**Homo sapiens FAM98B Protein FAM98B (entries 1 to 230 of 921)**

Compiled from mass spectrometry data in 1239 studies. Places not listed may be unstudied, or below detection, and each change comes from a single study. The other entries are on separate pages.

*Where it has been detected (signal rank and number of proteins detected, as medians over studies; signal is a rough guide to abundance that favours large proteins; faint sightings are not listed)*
PNT1A cells [rank 290 of 5300 (1 study)]
OMM2.5 cells [rank 280 of 3400 (1 study)]
IMR-32 cells [rank 290 of 3200 (1 study)]
HEK293A cells [rank 340 of 4400 (1 study)]
kidney organoids [rank 330 of 3800 (2 studies, 77 to 580)]
NCI-H929 cells [rank 490 of 8500 (1 study)]
stem cell-derived islets [rank 380 of 4700 (1 study)]
hESC-derived organoids [rank 490 of 7200 (1 study)]
MFM223 and MDA-MB-231 cells [rank 500 of 6900 (1 study)]
Flp-In T-REx 293 cells [rank 580 of 8300 (1 study)]
bone marrow leukemic blasts [rank 330 of 2200 (1 study)]
prostate cancer cells [rank 610 of 7100 (3 studies, 560 to 1600)]
JJN-3 cells [rank 680 of 8400 (1 study)]
head and neck squamous cell carcinoma tumor [rank 730 of 9200 (1 study)]
D283 Med cells [rank 760 of 9600 (1 study)]
LGG275 astrocytoma cells [rank 580 of 5300 (1 study)]
neural stem cells [rank 760 of 8400 (2 studies, 610 to 910)]
SK-MEL-147 cells [rank 760 of 8000 (1 study)]
medulloblastoma [rank 750 of 7700 (2 studies, 540 to 960)]
NIH:OVCAR-3 cells [rank 630 of 4900 (1 study)]
iPSC-derived cortical neurons [rank 680 of 5500 (2 studies, 390 to 960)]
telencephalic organoids [rank 710 of 5900 (1 study)]
KGN cells [rank 590 of 4100 (3 studies, 250 to 1800)]
MAST109 cells [rank 870 of 8700 (1 study)]
circulating osteoprogenitor cells [rank 500 of 2900 (1 study)]
HEK293 Flp-In cells [rank 860 of 8400 (1 study)]
LS180 cells [rank 980 of 11000 (1 study)]
naive T cells [rank 700 of 5400 (1 study)]
BLM cells [rank 840 of 7700 (1 study)]
Flp-In 293 cells [rank 840 of 7700 (1 study)]
memory T cells [rank 730 of 5500 (1 study)]
SU.86.86 cells [rank 880 of 7900 (1 study)]
pluripotent stem cells [rank 760 of 5600 (1 study)]
mobilized peripheral blood CD34+ cells [rank 920 of 8300 (1 study)]
lung airway cells [rank 390 of 1500 (1 study)]
H1792 cells [rank 550 of 2900 (1 study)]
transplanted colon organoids [rank 700 of 4700 (1 study)]
Hep3B2.1-7 cells [rank 830 of 6600 (1 study)]
KYSE-270 cells [rank 930 of 8300 (1 study)]
TEX cells [rank 840 of 6800 (1 study)]
COR-L24 cells [rank 950 of 8500 (1 study)]
Mast97 cells [rank 970 of 8700 (1 study)]
brain organoids (Homo sapiens with Oropouche virus) [rank 750 of 5200 (1 study)]
CD34+ hematopoietic stem/progenitor cells [rank 870 of 7000 (1 study)]
Merkel cell carcinoma xenograft tumor (Homo sapiens with Mus musculus) [rank 1100 of 11000 (1 study)]
KCNR cells [rank 980 of 8700 (1 study)]
DKFZ-BT66 cells [rank 810 of 5700 (1 study)]
dentate gyrus [rank 760 of 4900 (1 study)]
medulloblastoma tumor [rank 990 of 8300 (1 study)]
T-REx-293 cells [rank 920 of 7100 (2 studies, 590 to 1200)]
Jurkat cells [rank 840 of 5900 (18 studies, middle half 590 to 1200)]
neural progenitor cells [rank 880 of 6500 (4 studies, 620 to 950)]
EA.hy926 cells [rank 980 of 7900 (2 studies, 930 to 1000)]
bladder cancer cell lines [rank 790 of 4900 (1 study)]
differentiated neurons [rank 640 of 3200 (1 study)]
peripheral blood AML blasts [rank 850 of 5500 (1 study)]
DAOY cells [rank 900 of 5900 (2 studies, 520 to 1300)]
imBMEP-A cells [rank 700 of 3500 (1 study)]
CaOV3 cells [rank 840 of 5000 (1 study)]
AML blasts [rank 900 of 5800 (2 studies, 850 to 950)]
KG-1 cells [rank 920 of 6000 (1 study)]
SW620 cells [rank 970 of 6700 (4 studies, 740 to 1200)]
retinal pigment epithelium [rank 1000 of 7100 (1 study)]
T2 cells [rank 820 of 4700 (1 study)]
WaGa cells (Homo sapiens with Merkel cell polyomavirus) [rank 780 of 4200 (1 study)]
B cells [rank 650 of 2900 (3 studies, 640 to 1600)]
KM12SM cells [rank 990 of 6700 (1 study)]
neurons [rank 920 of 5800 (1 study)]
Ewing sarcoma xenograft tumors (Homo sapiens with Mus musculus) [rank 920 of 5600 (1 study)]
lentoid bodies [rank 1200 of 8700 (1 study)]
KM12C cells [rank 1000 of 6800 (1 study)]
induced neurons [rank 1000 of 6700 (4 studies, 790 to 1300)]
iPSC-derived cardiac cells [rank 1000 of 6800 (1 study)]
peripheral blood leukemia cells [rank 940 of 5600 (3 studies, 840 to 1100)]
cultured adipocytes [rank 980 of 6000 (1 study)]
OVCAR-3 cells [rank 1200 of 8700 (2 studies, 1100 to 1200)]
LPS141 cells [rank 1000 of 6600 (1 study)]
SEM cells [rank 1100 of 8100 (1 study)]
Ishikawa cells [rank 930 of 5400 (2 studies, 640 to 1200)]
IGROV1 cells [rank 920 of 5200 (1 study)]
cortical organoids [rank 890 of 4800 (5 studies, 580 to 1400)]
HT-29 cells [rank 1100 of 7500 (5 studies, 980 to 2400)]
pluripotent stem cell-derived neurons [rank 820 of 4100 (1 study)]
CD34+ bone marrow cells [rank 830 of 4100 (1 study)]
293T cells [rank 950 of 5400 (2 studies, 500 to 1400)]
LOUCY cells [rank 780 of 3600 (1 study)]
LP-1 cells [rank 1200 of 8100 (1 study)]
iPSC-derived neurons [rank 1100 of 6800 (6 studies, 130 to 1600)]
DKFZ-BT40 cells [rank 990 of 5600 (1 study)]
lymphoma cell lines [rank 1300 of 9100 (1 study)]
differentiated neural progenitor cells [rank 1000 of 5900 (1 study)]
OPM-2 cells [rank 1200 of 8100 (1 study)]
double-positive cells [rank 1000 of 5800 (1 study)]
SET-2 cells [rank 1000 of 5900 (1 study)]
leukemic stem/progenitor cells [rank 1200 of 7800 (1 study)]
iPSC-derived dopaminergic neurons [rank 1300 of 8800 (1 study)]
OV81.2 cells [rank 1100 of 7200 (1 study)]
NCI-H2030 cells [rank 1000 of 5600 (2 studies)]
iPSC-derived neuronal cells [rank 1200 of 7600 (1 study)]
ES-2 cells [rank 940 of 4800 (1 study)]
BT-474 cells [rank 1000 of 5800 (4 studies, 910 to 2500)]
frontal lobe [rank 750 of 3000 (1 study)]
SH-SY5Y cells [rank 1200 of 7100 (16 studies, middle half 920 to 1300)]
Ewing sarcoma cells [rank 1200 of 7300 (1 study)]
neural stem cell spheroids [rank 720 of 2600 (1 study)]
MNT-1 cells [rank 1100 of 5800 (2 studies, 740 to 1400)]
SKOV3-IP1 cells [rank 1100 of 6300 (1 study)]
PEER cells [rank 820 of 3400 (1 study)]
MKL-1 cells (Homo sapiens with Merkel cell polyomavirus) [rank 880 of 3900 (1 study)]
endothelial colony forming cells [rank 1300 of 8300 (1 study)]
iPSC-derived midbrain progenitor cells [rank 1200 of 6700 (1 study)]
U2OS cells [rank 1000 of 5200 (18 studies, middle half 750 to 1400)]
MOLT-4 cells [rank 1100 of 5600 (2 studies, 970 to 1100)]
BeWo b30 cells [rank 900 of 4000 (1 study)]
skin tumor [rank 1100 of 6500 (1 study)]
iPS cells [rank 880 of 3800 (4 studies, 650 to 1400)]
trophectoderm-like cells [rank 1300 of 8600 (1 study)]
PeTa cells [rank 860 of 3700 (1 study)]
QBI-293 cells [rank 1200 of 7000 (1 study)]
OE33 cells [rank 1100 of 5500 (1 study)]
HMy2.C1R cells [rank 1300 of 7700 (1 study)]
RS4;11 cells [rank 1100 of 5800 (1 study)]
NT2-D1 cells [rank 1000 of 4800 (1 study)]
iPSC-derived podocytes [rank 840 of 3400 (1 study)]
patient-derived glioblastoma cells [rank 930 of 4100 (1 study)]
differentiated SH-SY5Y cells [rank 530 of 1300 (1 study)]
22Rv1 cells [rank 1000 of 5100 (8 studies, middle half 760 to 1600)]
MD55A3 cells [rank 1300 of 7700 (1 study)]
EGI-1 cells [rank 1100 of 5800 (1 study)]
HPB-ALL cells [rank 840 of 3200 (1 study)]
SW480 cells [rank 1200 of 6900 (7 studies, 890 to 2200)]
induced pluripotent stem cells [rank 1300 of 7200 (19 studies, middle half 1100 to 1800)]
TT cells [rank 1300 of 8100 (1 study)]
ERα-CALUX cells [rank 1000 of 4700 (1 study)]
VCaP cells [rank 1200 of 6300 (2 studies)]
MEG-01 cells [rank 1300 of 7300 (2 studies)]
pancreatic duct-like organoids [rank 1100 of 5200 (2 studies, 1000 to 1100)]
T cells [rank 920 of 3700 (7 studies, 320 to 1600)]
GSC456 glioblastoma stem cells [rank 1300 of 7000 (1 study)]
OVSAHO cells [rank 1100 of 5000 (1 study)]
AML cells [rank 1200 of 5800 (4 studies, 770 to 1700)]
cartilage chondrocytes [rank 840 of 3100 (1 study)]
iPSC-derived midbrain dopaminergic neurons [rank 1300 of 6800 (2 studies, 1200 to 1300)]
SNU-423 cells [rank 1200 of 6600 (1 study)]
OCI-AML5 cells [rank 1200 of 5900 (1 study)]
SK-MEL-2 cells [rank 1200 of 6600 (1 study)]
UT-7 cells [rank 1200 of 5900 (1 study)]
RC-K8 cells [rank 1400 of 7800 (1 study)]
U1 cells (Homo sapiens with Human immunodeficiency virus 1) [rank 1200 of 6400 (1 study)]
HAP1 cells [rank 1300 of 7000 (12 studies, middle half 1200 to 1500)]
ME-1 cells [rank 1200 of 5800 (1 study)]
iPSC-derived neural cells [rank 1400 of 8300 (1 study)]
293T cells (Homo sapiens with Severe acute respiratory syndrome coronavirus 2) [rank 1400 of 7600 (1 study)]
pericytes (Homo sapiens with Human immunodeficiency virus 1 with Severe acute respiratory syndrome coronavirus 2) [rank 1300 of 6500 (1 study)]
limbal epithelial stem cells [rank 1000 of 4100 (1 study)]
LS1034 cells [rank 1400 of 7900 (1 study)]
hematopoietic stem cells [rank 930 of 3500 (1 study)]
BEAS-2B cells [rank 1100 of 5100 (2 studies, 860 to 1400)]
KARPAS-45 cells [rank 920 of 3400 (1 study)]
NCI-H23 cells [rank 1200 of 5400 (2 studies)]
RD cells [rank 1400 of 7700 (2 studies, 950 to 1900)]
naive B cells [rank 920 of 3300 (2 studies, 510 to 1300)]
H9 embryonic stem cells [rank 1100 of 4600 (1 study)]
HCT-15 cells [rank 1200 of 5900 (2 studies, 960 to 1500)]
CD8+ CAR-T cells [rank 1300 of 6400 (1 study)]
H4 cells [rank 1200 of 5100 (1 study)]
iPSC-derived cardiomyocytes [rank 1100 of 4600 (8 studies, middle half 1100 to 1200)]
brainstem organoids [rank 890 of 3000 (1 study)]
BE(2)-C cells [rank 1200 of 5400 (2 studies, 900 to 1500)]
peripheral blood leukocytes [rank 1000 of 4100 (1 study)]
embryoid bodies [rank 1400 of 7200 (1 study)]
cardiac organoids [rank 1200 of 5200 (2 studies, 980 to 1400)]
intestinal epithelial cell monolayers [rank 1200 of 5500 (1 study)]
HEK293 cells [rank 1300 of 6000 (47 studies, middle half 1100 to 1600)]
H441 cells [rank 1400 of 7600 (3 studies, 1200 to 2100)]
thymus [rank 910 of 3100 (1 study)]
pancreatic cancer cells [rank 1300 of 6300 (3 studies, 850 to 1700)]
SNU-C5 cells (Homo sapiens with Escherichia coli) [rank 1600 of 9100 (1 study)]
HEL cells [rank 1200 of 5500 (1 study)]
B-ALL cells [rank 710 of 1800 (1 study)]
LS174T cells [rank 1100 of 4700 (2 studies, 1100 to 1200)]
chronic lymphocytic leukemia cells [rank 1000 of 3800 (3 studies, 560 to 1300)]
CD4+ CAR-T cells [rank 1200 of 5100 (1 study)]
cortical plate [rank 850 of 2600 (1 study)]
JHOC-5 cells [rank 1400 of 6900 (2 studies, 950 to 1800)]
SK-OV-3 cells [rank 1100 of 4400 (4 studies, 770 to 1600)]
iPSC-derived cardiomyocyte differentiation culture [rank 1100 of 4400 (1 study)]
CuFi-5 cells [rank 1000 of 3700 (1 study)]
KBM-7 cells [rank 1500 of 7500 (1 study)]
ventricular zone [rank 850 of 2600 (1 study)]
luminal progenitor cells [rank 1300 of 5800 (1 study)]
dermal lymphatic endothelial cells [rank 1100 of 4600 (1 study)]
iPSC-derived neural stem cells (Homo sapiens with Dengue virus) [rank 650 of 1500 (1 study)]
SK-MEL-28 cells [rank 1800 of 11000 (1 study)]
endometrium [rank 1100 of 4000 (1 study)]
kidney tubulointerstitium [rank 1400 of 6800 (1 study)]
diffuse intrinsic pontine glioma cells [rank 870 of 2600 (1 study)]
CHLA-266 cells [rank 890 of 2700 (1 study)]
glioma stem cells [rank 1400 of 7000 (3 studies, 1000 to 1800)]
SUP-T1 cells [rank 890 of 2700 (2 studies, 820 to 960)]
pericytes (Homo sapiens with Severe acute respiratory syndrome coronavirus 2) [rank 1400 of 6500 (1 study)]
PC-3 cells [rank 1300 of 5800 (10 studies, middle half 1200 to 1500)]
SK-N-BE(2)-C cells [rank 1200 of 4700 (1 study)]
LX-2 cells [rank 1500 of 7300 (2 studies, 1200 to 1800)]
KG-1a cells [rank 1300 of 6000 (1 study)]
HD-MB03 cells [rank 1100 of 4300 (2 studies, 610 to 1700)]
A431 cells [rank 1400 of 6200 (4 studies, 730 to 1500)]
NALM-6 cells [rank 1600 of 8100 (1 study)]
MOLM-13 cells [rank 1200 of 4800 (4 studies, 970 to 1500)]
iPSC-derived retinal pigment epithelium [rank 1500 of 7600 (1 study)]
ovarian tumor [rank 1500 of 7300 (3 studies, 1100 to 1800)]
acute myeloid leukemia cells [rank 1100 of 4300 (1 study)]
HGEK-16 gingival keratinocytes (Homo sapiens with Aggregatibacter actinomycetemcomitans) [rank 1000 of 3300 (1 study)]
CD4+ T cells [rank 1500 of 7700 (3 studies, 970 to 1800)]
OCI-AML2 cells [rank 1400 of 6100 (1 study)]
A375R cells [rank 1300 of 5600 (1 study)]
HGEK-16 gingival keratinocytes (Homo sapiens with Aggregatibacter aphrophilus with Aggregatibacter actinomycetemcomitans) [rank 1000 of 3300 (1 study)]
SNU-C5 cells [rank 1600 of 8000 (1 study)]
A375 cells [rank 1300 of 5900 (14 studies, middle half 1200 to 1800)]
SK-N-BE(2) cells (Homo sapiens with Human alphaherpesvirus 3) [rank 1300 of 5600 (1 study)]
HEL92.1.7 cells [rank 1300 of 5800 (1 study)]
conventional CD4+ T cells [rank 960 of 3000 (1 study)]
SCC13 cells [rank 1200 of 4400 (1 study)]
RKO cells [rank 1400 of 5900 (7 studies, 950 to 2600)]
U937 cells [rank 1300 of 5800 (5 studies, 770 to 2200)]
HCA2 fibroblasts [rank 790 of 2000 (1 study)]
ovary [rank 1100 of 3600 (2 studies, 890 to 1200)]
prostate cancer organoids [rank 1500 of 7100 (1 study)]
U-87 MG cells [rank 1600 of 7900 (2 studies, 1500 to 1700)]
CCRF-CEM cells [rank 1100 of 3600 (1 study)]